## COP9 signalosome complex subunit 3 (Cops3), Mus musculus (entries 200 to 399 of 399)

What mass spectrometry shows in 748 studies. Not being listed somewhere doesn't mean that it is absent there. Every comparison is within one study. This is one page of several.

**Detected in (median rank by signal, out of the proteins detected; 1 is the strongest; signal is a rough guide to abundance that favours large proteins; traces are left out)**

ventral mesencephalon | #850 of 1500 (1 study)
kidney | #1600 of 5200 (23 studies, middle half 1500 to 1900)
macrophages | #1700 of 5500 (2 studies, 1100 to 2200)
blood myeloid cells | #1700 of 6000 (1 study)
dentate gyrus | #1400 of 3800 (2 studies, 910 to 1900)
C2C12 myotubes | #1400 of 3700 (4 studies, 1100 to 1800)
pancreatic cancer organoids | #1600 of 5100 (1 study)
cancer-associated fibroblasts | #1700 of 5500 (1 study)
Th17 cells | #1500 of 4600 (2 studies, 1100 to 2000)
C2C12 myoblasts | #950 of 1700 (1 study)
small intestine | #1800 of 6000 (2 studies, 1600 to 1900)
RIL-175 cells | #1000 of 1900 (1 study)
naive CD8+ T cells | #1600 of 4700 (2 studies, 1500 to 1700)
triceps brachii muscle | #1000 of 2000 (1 study)
Hoxb8-derived neutrophils | #1500 of 3900 (1 study)
marginal zone B cells | #1700 of 4900 (1 study)
splenic marginal zone B cells | #1700 of 4900 (1 study)
liver | #1700 of 5200 (73 studies, middle half 1400 to 1900)
medial prefrontal cortex | #1200 of 2400 (1 study)
proximal colon | #1800 of 5900 (1 study)
osteoclasts | #1400 of 3400 (1 study)
spleen | #1900 of 6300 (12 studies, middle half 1700 to 2300)
synovial fluid cells | #1400 of 3100 (1 study)
glomeruli | #2400 of 9700 (1 study)
peritoneal exudate cells | #1700 of 4700 (1 study)
forepaw | #1400 of 3500 (1 study)
liver endothelial cells | #1600 of 4100 (1 study)
caudate putamen | #930 of 1500 (1 study)
reprogrammed hepatocytes | #1500 of 3800 (1 study)
hematopoietic progenitor cells | #2000 of 6600 (1 study)
natural killer cells | #1600 of 4600 (2 studies, 1400 to 1900)
lacrimal gland | #930 of 1500 (1 study)
gonadal white adipocytes | #2100 of 7600 (1 study)
prostate | #1400 of 3100 (2 studies, 1200 to 1500)
sublingual gland | #1500 of 3900 (1 study)
colon | #1500 of 3700 (10 studies, middle half 1400 to 1700)
preosteoclasts | #1800 of 5600 (1 study)
podocytes | #1800 of 5500 (2 studies, 1500 to 2100)
tendon | #1500 of 3600 (1 study)
flexor digitorum brevis muscle | #1000 of 1700 (1 study)
small cell lung cancer cells | #1900 of 5700 (1 study)
motor cortex | #1100 of 2100 (1 study)
lung tumor-derived cells | #1100 of 1800 (1 study)
brain endothelial cells | #1700 of 4300 (5 studies, 1100 to 2000)
liver sinusoidal endothelial cells | #2100 of 6500 (1 study)
aorta | #1600 of 4000 (4 studies, 1400 to 3000)
saliva | #1300 of 2700 (1 study)
Paneth cells | #1700 of 4600 (1 study)
RAW264.7 cells (Mus musculus with Streptococcus suis) | #1400 of 2800 (1 study)
TtT/GF cells | #1200 of 2000 (1 study)
bone marrow monocytes | #1700 of 4100 (1 study)
MIN6 cells | #2000 of 5600 (2 studies, 970 to 3000)
colon epithelial cells | #2000 of 5800 (4 studies, 1500 to 2700)
abscess interface (Mus musculus with Staphylococcus aureus) | #1300 of 2200 (1 study)
Paneth cells (Mus musculus with Salmonella enterica) | #1800 of 4600 (1 study)
glomerulus | #1800 of 4200 (5 studies, 1400 to 2700)
small intestine epithelium | #1900 of 4900 (1 study)
bone marrow-derived macrophages | #1800 of 4300 (10 studies, middle half 1600 to 1900)
jejunum | #2100 of 5400 (3 studies, 1900 to 2400)
bone marrow neutrophils | #1700 of 3800 (2 studies)
B cells | #2200 of 6000 (3 studies, 1800 to 2900)
lung neutrophils | #1800 of 4000 (2 studies, 1300 to 2300)
GT1-7 cells | #1700 of 3700 (1 study)
lymph node fibroblastic reticular cells | #1500 of 2800 (1 study)
mixed forebrain culture | #1700 of 3300 (1 study)
gastric epithelial cells | #1900 of 4400 (1 study)
cecum | #1900 of 4200 (1 study)
liver-recruited macrophages | #2000 of 4600 (1 study)
alveolar macrophages | #1800 of 4000 (1 study)
activated CD4+ T cells | #2000 of 4600 (2 studies, 1300 to 2700)
cultured hippocampal neurons | #2000 of 4400 (1 study)
peritoneal macrophages | #2400 of 6800 (1 study)
mast cells | #2400 of 6600 (1 study)
adipose tissue | #2400 of 6500 (1 study)
glomerular endothelial cells | #1900 of 4000 (1 study)
cortical thymic epithelial cells | #1600 of 2900 (1 study)
MH22a cells | #2400 of 6300 (1 study)
forebrain | #2100 of 4700 (2 studies, 1200 to 3000)
pulmonary artery smooth muscle cells | #1400 of 2200 (1 study)
calvaria | #2100 of 4600 (1 study)
cerebrospinal fluid | #1600 of 2800 (1 study)
blood plasma | #1500 of 2400 (1 study)
hepatocytes | #2300 of 5300 (4 studies, 1600 to 3300)
T-cell blasts | #2000 of 4100 (1 study)
Purkinje cells | #1600 of 2600 (1 study)
superior mesenteric artery | #1600 of 2400 (1 study)
kidney abscess (Mus musculus with Staphylococcus aureus) | #1400 of 2100 (1 study)
colon (Mus musculus with Citrobacter rodentium) | #2200 of 4700 (1 study)
bone marrow-derived macrophages (Mus musculus with Mycobacterium avium) | #1500 of 2100 (1 study)
Hoxb8-FL cells | #1600 of 2600 (1 study)
aortic root | #1600 of 2400 (1 study)
intestinal organoids | #2200 of 4600 (3 studies, 1600 to 3800)
mesangial cells | #1900 of 3500 (1 study)
astrocytes | #2700 of 6800 (2 studies, 1600 to 3800)
skin | #1700 of 2700 (3 studies, 1300 to 2000)
cortical GFP-negative cells | #2200 of 3900 (2 studies, 2100 to 2200)
intestinal epithelial cells | #3000 of 7300 (1 study)
intestine | #2800 of 6000 (4 studies, 1700 to 3700)
alveolar type 2 cells | #2200 of 3700 (1 study)
KPK cells | #2200 of 3700 (1 study)
blood basophils | #2300 of 3700 (1 study)
spinal cord stem cell cultures | #2600 of 4900 (1 study)
γδT17 cells | #2900 of 6100 (1 study)
splenic red pulp macrophages | #3100 of 6400 (1 study)
forearm bone | #3100 of 6400 (1 study)
pelvis | #3100 of 6100 (1 study)
femur | #3200 of 6200 (1 study)
KP-1 cells | #2500 of 3600 (1 study)
lung adenocarcinoma cells | #3200 of 5500 (1 study)
bone marrow inflammatory monocytes | #3500 of 6700 (1 study)
colon epithelium (Mus musculus with Citrobacter rodentium) | #3800 of 6300 (1 study)
hepatoma cells | #5100 of 8600 (1 study)

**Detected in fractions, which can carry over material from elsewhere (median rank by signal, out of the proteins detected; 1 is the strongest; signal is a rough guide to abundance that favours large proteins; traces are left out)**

SCLC cells, extracellular vesicles | #220 of 2300 (1 study)
hippocampus, cytosol | #580 of 7800 (1 study)
cerebral cortex, cytosol | #680 of 8200 (1 study)
cortical cultures, culture medium (Mus musculus with Human alphaherpesvirus 1) | #430 of 2600 (1 study)
cortical cultures, culture medium | #430 of 2500 (1 study)
embryonic fibroblasts, culture medium | #290 of 1000 (1 study)
bone marrow, cytoplasm | #830 of 7300 (1 study)
cortical neuron neurites, neurites | #690 of 4500 (1 study)
stem cells, chromatin | #700 of 4300 (1 study)
brain microvessels, microvascular fragments | #1100 of 9100 (1 study)
gonadal white adipocytes, culture medium | #950 of 6900 (1 study)
cerebral cortex, synaptoneurosomes | #1100 of 8600 (1 study)
cortical neurons, membranes | #540 of 1900 (1 study)
C2C12 cells, cytoplasm | #1000 of 6900 (1 study)
small intestinal epithelial cells, cytosol | #890 of 4900 (1 study)
heart left ventricle, soluble fraction | #800 of 3800 (1 study)
astrocytes, culture medium | #810 of 3400 (1 study)
embryonic stem cells, cytosol | #800 of 3300 (1 study)
cortical neuron soma, soma | #1100 of 5800 (1 study)
pancreatic cancer cells, culture medium | #760 of 2800 (1 study)
brain, synaptic vesicles | #830 of 3100 (1 study)
bone marrow, membranes | #1400 of 8900 (1 study)
liver, post-nuclear supernatant | #950 of 3800 (1 study)
cancer-associated fibroblasts, culture medium | #920 of 3400 (1 study)
brain, synaptoneurosomes | #1000 of 4300 (1 study)
cerebral cortex, synaptosomes | #1300 of 6400 (2 studies, 1200 to 1300)
gastrocnemius muscle, soluble fraction | #1100 of 4300 (1 study)
bone marrow neutrophils, neutrophil extracellular traps (Mus musculus with SFTS virus) | #1100 of 4200 (1 study)
lung, nuclear extract | #1500 of 7400 (1 study)
bone marrow neutrophils, neutrophil extracellular traps | #1200 of 4600 (1 study)
mesothelial cells, cytosol | #1200 of 4200 (1 study)
MH-S cells, extracellular vesicles | #1200 of 4300 (1 study)
striatum, synaptosomes | #1700 of 7800 (1 study)
hippocampus, synaptosomes | #1300 of 5000 (3 studies, 1300 to 1400)
embryonic stem cells, nucleus | #1400 of 5400 (2 studies, 920 to 2000)
heart, membranes | #1400 of 4900 (1 study)
inferior colliculus, synaptosome-enriched P2 fraction | #1400 of 4700 (1 study)
liver, cytoplasm | #1900 of 6600 (1 study)

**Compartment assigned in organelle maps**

cytoplasm | liver

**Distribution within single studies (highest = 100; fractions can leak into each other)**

germinal vesicle oocytes 100, metaphase II oocytes 98, 1-cell embryo 87, 2-cell embryo 80, down to blastocyst 24
brain 100, liver 74, kidney 53
thymus 100, spleen 70, lung 41
late 2-cell embryo 100, late 1-cell embryo 90, 4-cell embryo 89, MII oocytes 83, down to blastocyst 27
brain 100, gonadal adipose tissue 55, lung 53, heart 52, down to spleen 26
fractions of neural stem cells: cytosol 100, whole 70, nucleus 47
fractions of 4T1 cells: large extracellular vesicles 100, 2800 g pellet 77, blebbisomes 54, small extracellular vesicles 43, down to motile vesicles 25

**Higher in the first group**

heterozygous Chchd10 mutant knock-in vs wild type [heart tissue of mice]: 1.4× (n=4)
hepatocyte-specific Atg7 knockout vs control [cytoplasmic fraction of livers from 3-month-old C57BL/6 mice]: 1.5×
postnatal day 15 vs day 10 [oocytes isolated from mouse ovaries]: 1.7× (n=6)

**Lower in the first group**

high-fat diet vs regular chow diet, 6 months [aorta of Ldlr-deficient mice]: 4.5× (n=4)
blastocyst vs full-grown oocyte [blastocysts from C57BL/6J female x PWK/PhJ male mice, cultured in vitro from 8-cell embryos vs full-grown oocytes of C57BL/6J female mice]: 4.2× (n=2)
CYLD-deficient vs wild-type, day 3 of reprogramming [mouse embryonic fibroblasts and early iPSC colonies during reprogramming with Yamanaka factors]: 1.7× (n=3)
CYLD-deficient vs wild-type, day 4 of reprogramming [mouse embryonic fibroblasts and early iPSC colonies during reprogramming with Yamanaka factors]: 1.9× (n=3)
COX10 knockout vs wild type [gastrocnemius muscle of adult male mice]: 1.6× (n=3)
osmotic stress (sucrose 450 mosm/L, 24 h) vs control medium, both mock transfected [mouse embryonic fibroblast (MEF) cells]: 1.5× (n=5)
4F mini-oocytes (day 21) vs in vivo fully grown oocytes [oocyte-like cells (mini-oocytes) induced in culture from mouse embryonic stem cells vs fully grown oocytes collected from ovaries of mice]: 3.4× (n=3)
8F mini-oocytes (day 21) vs in vivo fully grown oocytes [oocyte-like cells (mini-oocytes) induced in culture from mouse embryonic stem cells vs fully grown oocytes collected from ovaries of mice]: 3.1× (n=3)
R6/2 vs non-carrier, both with astrocyte-targeted ZFP [striatum of mice]: 2.4× (n=3)

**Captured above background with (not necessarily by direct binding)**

anti-EZH2 pull-down vs IgG control [immunoprecipitates from the cytoplasmic fraction of mouse B16 melanoma cells]: quantified only in EZH2 IP (n=3)
hydroxylamine-treated vs no-hydroxylamine control, untreated cells [acyl-biotin exchange pull-downs from immortalized mouse bone marrow-derived macrophages]: 3× (n=3)
APEX2-CCNF biotinylation with biotin-phenol vs without biotin-phenol [streptavidin pull-downs from mouse N2a cells stably expressing myc-APEX2-CCNF]: quantified only in with biotin-phenol (n=3)
wild-type Cplx4 peptide pull-down vs SNARE-binding-deficient mutant Cplx4 peptide pull-down [Cplx4 peptide affinity purifications from detergent extracts of adult mouse retina]: 2.1× (n=6, technical repeats)
R4 peptide pull-down vs N4 control peptide pull-down [pull-downs with biotinylated peptides from sciatic nerve axoplasm of mice]: 8.7× (n=3)
APEX2 labeling vs APEX2-negative control [streptavidin pull-downs from striatum of adult mice with APEX2 expressed in dopaminergic neurons]: quantified only in Str APEX2 (n=4)
Anxa1-Cre APEX2 pull-down vs Cre-negative control, Lrrk2 G2019S vehicle [streptavidin pull-downs of APEX2-biotinylated proteins from the striatum of adult mice with Anxa1-Cre-targeted dopamine axons]: 11× (n=3)
Anxa1-Cre APEX2 pull-down vs Cre-negative control, Lrrk2 G2019S vehicle [streptavidin pull-downs of APEX2-biotinylated proteins from the substantia nigra pars compacta of adult mice with Anxa1-Cre-targeted dopamine neurons]: 7.7× (n=3)
APEX2 labeling vs APEX2-negative control [streptavidin pull-downs from ventral midbrain of adult mice with APEX2 expressed in dopaminergic neurons]: quantified only in VM APEX2 (n=4)

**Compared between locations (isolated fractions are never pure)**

MoVes vs small EVs [extracellular vesicles from mouse 4T1 breast cancer cells]: 1.5× lower (n=3)
MoVes vs large EVs [extracellular vesicles from mouse 4T1 breast cancer cells]: 4.6× lower (n=3)
brain capillary fraction vs whole brain lysate [Mus musculus]: 2.8× lower (n=4)
isolated brain endothelial cells vs full brain tissue [Mus musculus]: 2.6× lower (n=4)
kidney vs brain [Mus musculus]: 1.9× lower (n=2)
kidney vs brain [Mus musculus]: 1.7× lower (n=2)
liver vs brain [Mus musculus]: 1.3× lower (n=2)
liver vs brain [Mus musculus]: 1.4× lower (n=2)
nucleus vs whole cell input [mouse neural stem cells]: 1.5× lower (n=4)
nucleus vs cytosol [mouse neural stem cells]: 2× lower (n=4)
outer nuclear layer vs photoreceptor segments, in control mice [Mus musculus]: 1.5× lower (n=6)
exosomes vs parental cell lysate [Mus musculus T-cell blasts]: 6.2× higher (n=3)
TIS vs parental cell lysate [Mus musculus T-cell blasts]: 3.9× higher (n=3)

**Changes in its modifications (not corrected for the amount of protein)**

S410 phosphorylation (O88543): JAK2 V617F vs wild-type JAK2, both untreated [mouse Ba/F3 pro-B cells expressing JAK2]: quantified only in WT untreated (n=4)
S410 phosphorylation (O88543): ruxolitinib and EPO vs EPO alone, wild-type JAK2 [mouse Ba/F3 pro-B cells expressing JAK2]: 1.5× lower (n=4)
S410 phosphorylation (O88543): etoposide (0.5 µM, 4 h) vs untreated [mouse embryonic stem cells grown in SILAC medium]: 5.4× higher (n=2)
S410 phosphorylation (O88543): pilocarpine-induced status epilepticus vs mock treatment, both 4 h after, diazepam given to both [hippocampus of adult male C57BL/6N mice]: 1.3× higher (n=4)
S410 phosphorylation (O88543): pilocarpine-induced status epilepticus vs mock treatment, both 24 h after, diazepam given to both [hippocampus of adult male C57BL/6N mice]: 1.7× higher (n=4)
S415 phosphorylation (O88543): pilocarpine-induced status epilepticus vs mock treatment, both 24 h after, diazepam given to both [hippocampus of adult male C57BL/6N mice]: 1.7× higher (n=4)
S423 phosphorylation (O88543): HBSS starvation (1 h) vs fed DMEM, in ULK1-re-expressing cells [ULK1/ULK2 double knockout mouse embryonic fibroblasts]: 1.6× higher (n=5)
S423 phosphorylation (O88543): 72 h of epiblast-like cell induction vs untreated [mouse embryonic stem cells (E14TG2a) differentiated towards epiblast-like cells]: 6.8× higher (n=4)